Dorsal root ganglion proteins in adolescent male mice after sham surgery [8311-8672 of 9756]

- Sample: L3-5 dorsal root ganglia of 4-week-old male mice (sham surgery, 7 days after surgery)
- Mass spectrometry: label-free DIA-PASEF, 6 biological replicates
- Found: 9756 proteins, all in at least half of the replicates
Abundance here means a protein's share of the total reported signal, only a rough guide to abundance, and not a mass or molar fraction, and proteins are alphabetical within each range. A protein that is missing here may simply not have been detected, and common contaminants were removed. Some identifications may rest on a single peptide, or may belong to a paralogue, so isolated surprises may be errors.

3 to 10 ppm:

| Symbol | Protein id | Name |
| --- | --- | --- |
| Abraxas1 | Q8BPZ8 | BRCA1-A complex subunit Abraxas 1 |
| Acot4/Acot5/Acot6 | Q8BWN8 | Peroxisomal succinyl-coenzyme A thioesterase |
| Actg1 | P63260 | Actin, cytoplasmic 2 |
| Acvr2a | P27038 | Activin receptor type-2A |
| Acvrl1 | Q61288 | Activin receptor type-1-like |
| Adam19 | O35674 | Disintegrin and metalloproteinase domain-containing protein 19 |
| Adgrb3 | Q80ZF8 | Adhesion G protein-coupled receptor B3 |
| Adhfe1 | Q8R0N6 | Hydroxyacid-oxoacid transhydrogenase, mitochondrial |
| Adprm | Q99KS6 | Manganese-dependent ADP-ribose/CDP-alcohol diphosphatase |
| Agmo | Q8BS35 | Alkylglycerol monooxygenase |
| Agtrap | Q9WVK0 | Type-1 angiotensin II receptor-associated protein |
| Ahdc1 | Q6PAL7 | Transcription factor Gibbin |
| Ak6 | Q8VCP8 | Adenylate kinase isoenzyme 6 |
| Akap1 | O08715 | A-kinase anchor protein 1, mitochondrial |
| Akap7 | Akap7 |  |
| Alkbh7 | Q9D6Z0 | Alpha-ketoglutarate-dependent dioxygenase alkB homolog 7, mitochondrial |
| Amer1 | Q7TS75 | APC membrane recruitment protein 1 |
| Anapc11 | Q9CPX9 | Anaphase-promoting complex subunit 11 |
| Ankrd13b | Q5F259 | Ankyrin repeat domain-containing protein 13B |
| Apbb2 | Q9DBR4 | Amyloid beta precursor protein binding family B member 2 |
| Aplp1 | Q03157 | Amyloid beta precursor like protein 1 |
| Arhgef37 | A1IGU4 | Rho guanine nucleotide exchange factor 37 |
| Arid4a | F8VPQ2 | AT-rich interactive domain-containing protein 4A |
| Arl5b | Q9D4P0 | ADP-ribosylation factor-like protein 5B |
| Armcx5 | Q3UZB0 | Armadillo repeat-containing X-linked protein 5 |
| Arnt2 | Q61324 | Aryl hydrocarbon receptor nuclear translocator 2 |
| Arpp21 | Q9DCB4 | cAMP-regulated phosphoprotein 21 |
| Atg14 | Q8CDJ3 | Beclin 1-associated autophagy-related key regulator |
| Atg4c | Q811C2 | Cysteine protease ATG4C |
| B3galt4 | Q9Z0F0 | Beta-1,3-galactosyltransferase 4 |
| B9d2 | Q3UK10 | B9 domain-containing protein 2 |
| Batf2 | Q8R1H8 | Basic leucine zipper transcriptional factor ATF-like 2 |
| Bend6 | Q6PFX2 | BEN domain-containing protein 6 |
| Bicc1 | Q99MQ1 | Protein bicaudal C homolog 1 |
| Bicral | Q8CHH5 | BRD4-interacting chromatin-remodeling complex-associated protein-like |
| Bmi1 | P25916 | Polycomb complex protein BMI-1 |
| Bmp1 | P98063 | Bone morphogenetic protein 1 |
| Bnc2 | Q8BMQ3 | Zinc finger protein basonuclin-2 |
| Brd1 | G5E8P1 | Bromodomain-containing protein 1 |
| Brwd1 | Q921C3 | Bromodomain and WD repeat-containing protein 1 |
| Btbd9 | Q8C726 | BTB/POZ domain-containing protein 9 |
| Bud23 | Q9CY21 | 18S rRNA (guanine-N(7))-methyltransferase |
| Caap1 | Q8VDY9 | Caspase activity and apoptosis inhibitor 1 |
| Calcb | Q99MP3 | Calcitonin gene-related peptide 2 |
| Camta2 | Q80Y50 | Calmodulin-binding transcription activator 2 |
| Card11 | Q8CIS0 | Caspase recruitment domain-containing protein 11 |
| Casq2 | O09161 | Calsequestrin-2 |
| Casz1 | Q9CWL2 | Zinc finger protein castor homolog 1 |
| Ccnd1 | P25322 | G1/S-specific cyclin-D1 |
| Cd1d1 | P11609 | Antigen-presenting glycoprotein CD1d1 |
| Cd302 | Q9DCG2 | CD302 antigen |
| Cdan1 | Q8CC12 | Codanin-1 |
| Cdk10 | Q3UMM4 | Cyclin-dependent kinase 10 |
| Cdk20 | Q9JHU3 | Cyclin-dependent kinase 20 |
| Cep104 | Q80V31 | Centrosomal protein of 104 kDa |
| Ces1d | Q8VCT4 | Carboxylesterase 1D |
| Chad | O55226 | Chondroadherin |
| Chd1l | Q9CXF7 | Chromodomain-helicase-DNA-binding protein 1-like |
| Chgb | P16014 | Secretogranin-1 |
| Cldn12 | Q9ET43 | Claudin-12 |
| Clstn2 | Q9ER65 | Calsyntenin-2 |
| Cmc1 | Q9CPZ8 | COX assembly mitochondrial protein homolog |
| Cpne9 | Q1RLL3 | Copine-9 |
| Cry2 | Q9R194 | Cryptochrome-2 |
| Cyp2f2 | P33267 | Cytochrome P450 2F2 |
| Cyp2u1 | Q9CX98 | Cytochrome P450 2U1 |
| Cyp4b1/Cyp4x1 | Q64462 | Cytochrome P450 4B1 |
| Dck | P43346 | Deoxycytidine kinase |
| Dcp1b | Q3U564 | mRNA-decapping enzyme 1B |
| Ddr1 | Q03146 | Epithelial discoidin domain-containing receptor 1 |
| Ddx49 | Q4FZF3 | Probable ATP-dependent RNA helicase DDX49 |
| Ddx52 | Q8K301 | Probable ATP-dependent RNA helicase DDX52 |
| Ddx55 | Q6ZPL9 | ATP-dependent RNA helicase DDX55 |
| Ddx59 | Q9DBN9 | Probable ATP-dependent RNA helicase DDX59 |
| Depdc7 | Q91WS7 | DEP domain-containing protein 7 |
| Dgcr2 | P98154 | Integral membrane protein DGCR2/IDD |
| Dna2/Upf1 | Q6ZQJ5 | DNA replication ATP-dependent helicase/nuclease DNA2 |
| Dnmbp | Q6TXD4 | Dynamin-binding protein |
| Dram2 | Q9CR48 | DNA damage-regulated autophagy modulator protein 2 |
| Dsp | E9Q557 | Desmoplakin |
| Dusp12 | Q9D0T2 | Dual specificity protein phosphatase 12 |
| Dync2li1 | Q8K0T2 | Cytoplasmic dynein 2 light intermediate chain 1 |
| Dyrk1b | Q9Z188 | Dual specificity tyrosine-phosphorylation-regulated kinase 1B |
| Ear2 | P97425 | Eosinophil cationic protein 2 |
| Eed | Q921E6 | Polycomb protein EED |
| Efna4 | O08542 | Ephrin-A4 |
| Egfl7 | Q9QXT5 | Epidermal growth factor-like protein 7 |
| Eid2 | Q6X7S9 | EP300-interacting inhibitor of differentiation 2 |
| Eif1ad | Q3THJ3 | Probable RNA-binding protein EIF1AD |
| Ep300 | B2RWS6 | Histone acetyltransferase p300 |
| Epc1 | Q8C9X6 | Enhancer of polycomb homolog 1 |
| Epc2 | Q8C0I4 | Enhancer of polycomb homolog 2 |
| Eri1 | Q7TMF2 | 3'-5' exoribonuclease 1 |
| Ess2 | O70279 | Splicing factor ESS-2 homolog |
| F5 | O88783 | Coagulation factor V |
| Fam110b | Q8C739 | Protein FAM110B |
| Fam118b | Q8C569 | Protein FAM118B |
| Fam219b | Q14DQ1 | Protein FAM219B |
| Fbxl3 | Q8C4V4 | F-box/LRR-repeat protein 3 |
| Fhod3 | Q76LL6 | FH1/FH2 domain-containing protein 3 |
| Flywch1 | Q8CI03 | FLYWCH-type zinc finger-containing protein 1 |
| Flywch2 | Q9CQE9 | FLYWCH family member 2 |
| Foxc1 | Q61572 | Forkhead box protein C1 |
| Foxj2 | Q9ES18 | Forkhead box protein J2 |
| Foxred2 | Q3USW5 | FAD-dependent oxidoreductase domain-containing protein 2 |
| Fv4 | P11370 | Retrovirus-related Env polyprotein from Fv-4 locus |
| Gabpb2 | P81069 | GA-binding protein subunit beta-2 |
| Gabra2 | P26048 | Gamma-aminobutyric acid receptor subunit alpha-2 |
| Galnt18 | Q8K1B9 | Polypeptide N-acetylgalactosaminyltransferase 18 |
| Galnt7 | Q80VA0 | N-acetylgalactosaminyltransferase 7 |
| Gid4 | Q9CPY6 | Glucose-induced degradation protein 4 homolog |
| Glb1l | Q8VC60 | Beta-galactosidase-1-like protein |
| Gldc | Q91W43 | Glycine dehydrogenase (decarboxylating), mitochondrial |
| Gm10881 | Gm10881 |  |
| Gnb3 | Q61011 | Guanine nucleotide-binding protein G(I)/G(S)/G(T) subunit beta-3 |
| Gng7 | Q61016 | Guanine nucleotide-binding protein G(I)/G(S)/G(O) subunit gamma-7 |
| Gp1bb | P56400 | Platelet glycoprotein Ib beta chain |
| Gpatch1 | Q9DBM1 | G patch domain-containing protein 1 |
| Gria3 | Q9Z2W9 | Glutamate receptor 3 |
| Grm4 | Q68EF4 | Metabotropic glutamate receptor 4 |
| Grpel2 | O88396 | GrpE protein homolog 2, mitochondrial |
| Haus7 | Q8BKT8 | HAUS augmin-like complex subunit 7 |
| Haus8 | Q99L00 | HAUS augmin-like complex subunit 8 |
| Hdac5 | Q9Z2V6 | Histone deacetylase 5 |
| Hira | Q61666 | Protein HIRA |
| Hmces | Q8R1M0 | Abasic site processing protein HMCES |
| Hmx2 | P43687 | Homeobox protein HMX2 |
| Hyal2 | O35632 | Hyaluronidase-2 |
| Idnk | Q8R0J8 | Probable gluconokinase |
| Ifi30 | Q9ESY9 | Gamma-interferon-inducible lysosomal thiol reductase |
| Ifitm1 | Q9D103 | Interferon-induced transmembrane protein 1 |
| Ifnar2 | O35664 | Interferon alpha/beta receptor 2 |
| Ighv3-6 | P18531 | Ig heavy chain V region 3-6 |
| Ikzf1/Ikzf2/Ikzf3 | Q03267 | DNA-binding protein Ikaros |
| Ing2 | Q9ESK4 | Inhibitor of growth protein 2 |
| Irak3 | Q8K4B2 | Interleukin-1 receptor-associated kinase 3 |
| Itgbl1 | Q8VDV0 | Integrin beta-like protein 1 |
| Kat6b/Kat7/Kat8 | Q8BRB7 | Histone acetyltransferase KAT6B |
| Kcnc1 | P15388 | Voltage-gated potassium channel KCNC1 |
| Kcnh7 | Q9ER47 | Voltage-gated inwardly rectifying potassium channel KCNH7 |
| Kctd13 | Q8BGV7 | BTB/POZ domain-containing adapter for CUL3-mediated RhoA degradation protein 1 |
| Kctd15 | Q8K0E1 | BTB/POZ domain-containing protein KCTD15 |
| Kctd2 | Q8CEZ0 | BTB/POZ domain-containing protein KCTD2 |
| Kdm2a | P59997 | Lysine-specific demethylase 2A |
| Kdm4b | Q91VY5 | Lysine-specific demethylase 4B |
| Kera | O35367 | Keratocan |
| Kif21b | Q9QXL1 | Kinesin-like protein KIF21B |
| Kmt2d | Q6PDK2 | Histone-lysine N-methyltransferase 2D |
| Lcat | P16301 | Phosphatidylcholine-sterol acyltransferase |
| Ldlrap1 | Q8C142 | Low density lipoprotein receptor adapter protein 1 |
| Lepr | P48356 | Leptin receptor |
| Lin7b | O88951 | Protein lin-7 homolog B |
| Lipt2 | Q9D009 | Octanoyl-[acyl-carrier-protein]:protein N-octanoyltransferase LIPT2, mitochondrial |
| Lrrc58 | Q3UGP9 | Leucine-rich repeat-containing protein 58 |
| Luzp2 | Q8BGY3 | Leucine zipper protein 2 |
| Mafg | O54790 | Transcription factor MafG |
| Map3k9 | Q3U1V8 | Mitogen-activated protein kinase kinase kinase 9 |
| Mapkapk3 | Q3UMW7 | MAP kinase-activated protein kinase 3 |
| Mctp2 | Q5RJH2 | Multiple C2 and transmembrane domain-containing protein 2 |
| Med11 | Q9D8C6 | Mediator of RNA polymerase II transcription subunit 11 |
| Med25 | Q8VCB2 | Mediator of RNA polymerase II transcription subunit 25 |
| Med29 | Q9DB91 | Mediator of RNA polymerase II transcription subunit 29 |
| Med8 | Q9D7W5 | Mediator of RNA polymerase II transcription subunit 8 |
| Mex3c | Q05A36 | RNA-binding E3 ubiquitin-protein ligase MEX3C |
| Mfsd6 | Q8CBH5 | Major facilitator superfamily domain-containing protein 6 |
| Mlkl | Q9D2Y4 | Mixed lineage kinase domain-like protein |
| Mmp15 | O54732 | Matrix metalloproteinase-15 |
| Mrm2 | Q9CPY0 | rRNA methyltransferase 2, mitochondrial |
| Msh3 | P13705 | DNA mismatch repair protein Msh3 |
| Msl1 | Q6PDM1 | Male-specific lethal 1 homolog |
| Mtfmt | Q9D799 | Methionyl-tRNA formyltransferase, mitochondrial |
| Mthfd2l | D3YZG8 | Bifunctional methylenetetrahydrofolate dehydrogenase/cyclohydrolase 2, mitochondrial |
| Mthfs | Q9D110 | 5-formyltetrahydrofolate cyclo-ligase |
| Myh8 | P13542 | Myosin-8 |
| Mzt2 | Q9CQ25 | Mitotic-spindle organizing protein 2 |
| Nat14 | Q8BVG8 | Probable N-acetyltransferase 14 |
| Ncf2 | O70145 | Neutrophil cytosol factor 2 |
| Ndor1 | A2AI05 | NADPH-dependent diflavin oxidoreductase 1 |
| Nfe2l1 | Q61985 | Endoplasmic reticulum membrane sensor NFE2L1 |
| Nfkbia | Q9Z1E3 | NF-kappa-B inhibitor alpha |
| Nfyb | P63139 | Nuclear transcription factor Y subunit beta |
| Nin | Q61043 | Ninein |
| Nlgn4l | B0F2B4 | Neuroligin 4-like |
| Nos1 | Q9Z0J4 | Nitric oxide synthase 1 |
| Nrxn3 | Nrxn3 |  |
| Nsg2 | P47759 | Neuronal vesicle trafficking-associated protein 2 |
| Nsmce2 | Q91VT1 | E3 SUMO-protein ligase NSE2 |
| Nsrp1 | Q5NCR9 | Nuclear speckle splicing regulatory protein 1 |
| Ntng1 | Q8R4G0 | Netrin-G1 |
| Nudt8 | Q9CR24 | Mitochondrial coenzyme A diphosphatase NUDT8 |
| Nxt1 | Q9QZV9 | NTF2-related export protein 1 |
| Ocln | Q61146 | Occludin |
| Olfm2 | Q8BM13 | Noelin-2 |
| Oprm1 | P42866 | Mu-type opioid receptor |
| Orc4 | O88708 | Origin recognition complex subunit 4 |
| Ormdl1 | Q921I0 | ORM1-like protein 1 |
| Ovos | Ovos |  |
| Pagr1a | Q99L02 | PAXIP1-associated glutamate-rich protein 1A |
| Pan2 | Q8BGF7 | PAN2-PAN3 deadenylation complex catalytic subunit Pan2 |
| Paxip1 | Q6NZQ4 | PAX-interacting protein 1 |
| Pcgf1 | Q8R023 | Polycomb group RING finger protein 1 |
| Pclo | Q9QYX7 | Protein piccolo |
| Pde3b | Q61409 | cGMP-inhibited 3',5'-cyclic phosphodiesterase 3B |
| Pde4c | Q3UEI1 | 3',5'-cyclic-AMP phosphodiesterase 4C |
| Pde7b | Q9QXQ1 | 3',5'-cyclic-AMP phosphodiesterase 7B |
| Pde8a | O88502 | High affinity cAMP-specific and IBMX-insensitive 3',5'-cyclic phosphodiesterase 8A |
| Peli2 | Q8BST6 | E3 ubiquitin-protein ligase pellino homolog 2 |
| Pex2 | P55098 | Peroxisome biogenesis factor 2 |
| Pex7 | P97865 | Peroxisomal targeting signal 2 receptor |
| Pheta2 | Q14B98 | Sesquipedalian-2 |
| Phf20 | Q8BLG0 | PHD finger protein 20 |
| Phlda1 | Q62392 | Pleckstrin homology-like domain family A member 1 |
| Phrf1 | A6H619 | PHD and RING finger domain-containing protein 1 |
| Phtf1 | Q9QZ09 | Protein PHTF1 |
| Phyhd1 | Q9DB26 | Phytanoyl-CoA dioxygenase domain-containing protein 1 |
| Pigl | Q5SX19 | N-acetylglucosaminyl-phosphatidylinositol de-N-acetylase |
| Pigx | Q99LV7 | GPI alpha-1,4-mannosyltransferase I, stabilizing subunit |
| Pknox1/Pknox2 | O70477 | Homeobox protein PKNOX1 |
| Pknox2 | Q8BG99 | Homeobox protein PKNOX2 |
| Plac9 | Q8K262 | Placenta-specific protein 9 |
| Plekhg6 | Q8R0J1 | Pleckstrin homology domain-containing family G member 6 |
| Plppr2 | Q8VCY8 | Phospholipid phosphatase-related protein type 2 |
| Polg2 | Q9QZM2 | DNA polymerase subunit gamma-2 |
| Polr3k | Q9CQZ7 | DNA-directed RNA polymerase III subunit RPC10 |
| Ppef2 | O35385 | Serine/threonine-protein phosphatase with EF-hands 2 |
| Ppp1r14b | Q62084 | Protein phosphatase 1 regulatory subunit 14B |
| Prdm16 | A2A935 | Histone-lysine N-methyltransferase PRDM16 |
| Prg4 | Q9JM99 | Proteoglycan 4 |
| Prim2 | P33610 | DNA primase large subunit |
| Prr12 | E9PYL2 | Proline-rich protein 12 |
| Psen2 | Q61144 | Presenilin-2 |
| Ptov1 | Q91VU8 | Prostate tumor-overexpressed gene 1 protein homolog |
| Ptpn14 | Q62130 | Tyrosine-protein phosphatase non-receptor type 14 |
| Ptpro | E9Q612 | Receptor-type tyrosine-protein phosphatase O |
| Pus10 | Q9D3U0 | tRNA pseudouridine synthase Pus10 |
| Rab37 | Q9JKM7 | Ras-related protein Rab-37 |
| Rad1 | Q9QWZ1 | Cell cycle checkpoint protein RAD1 |
| Rai1 | Q61818 | Retinoic acid-induced protein 1 |
| Rapgef3 | Q8VCC8 | Rap guanine nucleotide exchange factor 3 |
| Rbpms | Q9WVB0 | RNA-binding protein with multiple splicing |
| Retnlg | Q8K426 | Resistin-like gamma |
| Retsat | Q64FW2 | All-trans-retinol 13,14-reductase |
| Rgs12 | Q8CGE9 | Regulator of G-protein signaling 12 |
| Rhod | P97348 | Rho-related GTP-binding protein RhoD |
| Rhoq | Q8R527 | Rho-related GTP-binding protein RhoQ |
| Ric1 | Q69ZJ7 | Guanine nucleotide exchange factor subunit RIC1 |
| Rimbp2 | Q80U40 | RIMS-binding protein 2 |
| Rin2 | Q9D684 | Ras and Rab interactor 2 |
| Rnasel | Q05921 | 2-5A-dependent ribonuclease |
| Rnf135 | Q9CWS1 | E3 ubiquitin-protein ligase RNF135 |
| Rnpc3 | Q3UZ01 | RNA-binding region-containing protein 3 |
| Ror1 | Q9Z139 | Inactive tyrosine-protein kinase transmembrane receptor ROR1 |
| Ror2 | Q9Z138 | Tyrosine-protein kinase transmembrane receptor ROR2 |
| Rrp15 | Q9CYX7 | RRP15-like protein |
| Rsbn1 | Q80T69 | Lysine-specific demethylase 9 |
| Rusc1 | Q8BG26 | AP-4 complex accessory subunit RUSC1 |
| Rusc2 | Q80U22 | AP-4 complex accessory subunit RUSC2 |
| Rwdd2b | Q99M03 | RWD domain-containing protein 2B |
| Samd1 | D3YXK1 | Sterile alpha motif domain-containing protein 1 |
| Samd14 | Q8K070 | Sterile alpha motif domain-containing protein 14 |
| Sclt1 | G5E861 | Sodium channel and clathrin linker 1 |
| Scn4a | Q9ER60 | Sodium channel protein type 4 subunit alpha |
| Sdc2 | P43407 | Syndecan-2 |
| Sde2 | Q8K1J5 | Splicing regulator SDE2 |
| Sel1l3 | Q80TS8 | Protein sel-1 homolog 3 |
| Selenok | Q9JLJ1 | Selenoprotein K |
| Senp1 | P59110 | Sentrin-specific protease 1 |
| Serac1 | Q3U213 | Protein SERAC1 |
| Sesn1 | P58006 | Sestrin-1 |
| Sh3bp5 | Q9Z131 | SH3 domain-binding protein 5 |
| Sirt4 | Q8R216 | NAD-dependent protein lipoamidase sirtuin-4, mitochondrial |
| Ski | Q60698 | Ski oncogene |
| Slc11a2 | P49282 | Natural resistance-associated macrophage protein 2 |
| Slc12a5/Slc12a6 | Q91V14 | Solute carrier family 12 member 5 |
| Slc22a6 | Q8VC69 | Solute carrier family 22 member 6 |
| Slc26a2 | Q62273 | Sulfate transporter |
| Slc26a7 | Q8R2Z3 | Anion exchange transporter |
| Slc35g2 | D3YVE8 | Solute carrier family 35 member G2 |
| Slc43a2 | Q8CGA3 | Large neutral amino acids transporter small subunit 4 |
| Slc4a7 | Q8BTY2 | Sodium bicarbonate cotransporter 3 |
| Slc4a8 | Q8JZR6 | Electroneutral sodium bicarbonate exchanger 1 |
| Slc5a6 | Q5U4D8 | Sodium-dependent multivitamin transporter |
| Slc5a7 | Q8BGY9 | High affinity choline transporter 1 |
| Slc7a11 | Q9WTR6 | Cystine/glutamate transporter |
| Slco1a4 | Q9EP96 | Solute carrier organic anion transporter family member 1A4 |
| Slitrk1 | Q810C1 | SLIT and NTRK-like protein 1 |
| Smarcad1 | Q04692 | SWI/SNF-related matrix-associated actin-dependent regulator of chromatin subfamily A containing DEAD/H box 1 |
| Smyd4 | Q8BTK5 | Protein-lysine N-methyltransferase SMYD4 |
| Sp1 | O89090 | Transcription factor Sp1 |
| Sp110 | Q8BVK9 | Sp110 nuclear body protein |
| Sp3 | O70494 | Transcription factor Sp3 |
| Speg | Q62407 | Striated muscle-specific serine/threonine-protein kinase |
| Sphk1 | Q8CI15 | Sphingosine kinase 1 |
| Spi1 | P17433 | Transcription factor PU.1 |
| Srebf1 | Q9WTN3 | Sterol regulatory element-binding protein 1 |
| St3gal3 | P97325 | CMP-N-acetylneuraminate-beta-1,4-galactoside alpha-2,3-sialyltransferase |
| St7 | Q99M96 | Suppressor of tumorigenicity 7 protein |
| St7l | Q8K4P7 | Suppressor of tumorigenicity 7 protein-like |
| St8sia1 | Q64687 | Alpha-N-acetylneuraminide alpha-2,8-sialyltransferase |
| Stkld1 | Q80YS9 | Serine/threonine kinase-like domain-containing protein STKLD1 |
| Strip2 | Q8C9H6 | Striatin-interacting proteins 2 |
| Stx3 | Q64704 | Syntaxin-3 |
| Syde1 | Q9DBZ9 | Rho GTPase-activating protein SYDE1 |
| Synpr | Q8BGN8 | Synaptoporin |
| Taf2 | Q8C176 | Transcription initiation factor TFIID subunit 2 |
| Taf9/Taf9b | Q8VI33 | Transcription initiation factor TFIID subunit 9 |
| Tafazzin | Q91WF0 | Tafazzin |
| Tango6 | Q8C3S2 | Transport and Golgi organization protein 6 homolog |
| Tbc1d12 | Q6A039 | TBC1 domain family member 12 |
| Tbc1d8 | Q9Z1A9 | TBC1 domain family member 8 |
| Tbx2 | Q60707 | T-box transcription factor TBX2 |
| Tctn1 | Q8BZ64 | Tectonic-1 |
| Tctn2 | Q2MV57 | Tectonic-2 |
| Tesk1 | O70146 | Dual specificity testis-specific protein kinase 1 |
| Tfb2m | Q3TL26 | Dimethyladenosine transferase 2, mitochondrial |
| Tfeb | Q9R210 | Transcription factor EB |
| Tfpt | Q3U1J1 | TCF3 fusion partner homolog |
| Tjap1 | Q9DCD5 | Tight junction-associated protein 1 |
| Tlcd1 | Q99JT6 | TLC domain-containing protein 1 |
| Tm4sf1 | Q64302 | Transmembrane 4 L6 family member 1 |
| Tmem179 | Q8BHH9 | Transmembrane protein 179 |
| Tmem40 | Q4FJU9 | Transmembrane protein 40 |
| Tmem50a | Q9CXL1 | Transmembrane protein 50A |
| Tmem67 | Q8BR76 | Meckelin |
| Tmprss15 | P97435 | Enteropeptidase |
| Tnfrsf1a | P25118 | Tumor necrosis factor receptor superfamily member 1A |
| Tpbg | Q9Z0L0 | Trophoblast glycoprotein |
| Treml1 | Q8K558 | Trem-like transcript 1 protein |
| Trim41 | Q5NCC3 | E3 ubiquitin-protein ligase TRIM41 |
| Trnp1 | Q80ZI1 | TMF-regulated nuclear protein 1 |
| Trpm1 | Q2TV84 | Transient receptor potential cation channel subfamily M member 1 |
| Trpm4 | Q7TN37 | Transient receptor potential cation channel subfamily M member 4 |
| Trub2 | Q91WG3 | Pseudouridylate synthase TRUB2, mitochondrial |
| Tspan5 | P62080 | Tetraspanin-5 |
| Ttyh3 | Q6P5F7 | Protein tweety homolog 3 |
| Tubg2 | Q8VCK3 | Tubulin gamma-2 chain |
| Tut1 | Q8R3F9 | Speckle targeted PIP5K1A-regulated poly(A) polymerase |
| Tyrp1 | P07147 | 5,6-dihydroxyindole-2-carboxylic acid oxidase |
| U2af1l4 | Q8BGJ9 | Splicing factor U2AF 26 kDa subunit |
| Ubxn2a | Q99KJ0 | UBX domain-containing protein 2A |
| Ufsp1 | Q9CZP0 | Ufm1-specific protease 1 |
| Uhmk1 | P97343 | Serine/threonine-protein kinase Kist |
| Uqcc3 | Q8K2T4 | Ubiquinol-cytochrome-c reductase complex assembly factor 3 |
| Utp23 | Q9CX11 | rRNA-processing protein UTP23 homolog |
| Vangl2 | Q91ZD4 | Vang-like protein 2 |
| Vsig10 | D3YX43 | V-set and immunoglobulin domain-containing protein 10 |
| Wdhd1 | P59328 | WD repeat and HMG-box DNA-binding protein 1 |
| Wrn | O09053 | Bifunctional 3'-5' exonuclease/ATP-dependent helicase WRN |
| Xpr1 | Xpr1 |  |
| Yju2 | Q9D6J3 | Splicing factor YJU2 |
| Ypel3 | P61237 | Protein yippee-like 3 |
| Zbtb1 | Q91VL9 | Zinc finger and BTB domain-containing protein 1 |
| Zdhhc15 | Q8BGJ0 | Palmitoyltransferase ZDHHC15 |
| Zdhhc16 | Q9ESG8 | Palmitoyltransferase ZDHHC16 |
| Zfp41 | Q02526 | Zinc finger protein 41 |
| Zfyve28 | Q6ZPK7 | Lateral signaling target protein 2 homolog |
| Zmat3 | O54836 | Zinc finger matrin-type protein 3 |
| Znf276 | Q8CE64 | Zinc finger protein 276 |
| Znf385b | Q8BXJ8 | Zinc finger protein 385B |
| Znf451 | Q8C0P7 | E3 SUMO-protein ligase ZNF451 |
| Znf536 | Q8K083 | Zinc finger protein 536 |
| Znf652 | Q5DU09 | Zinc finger protein 652 |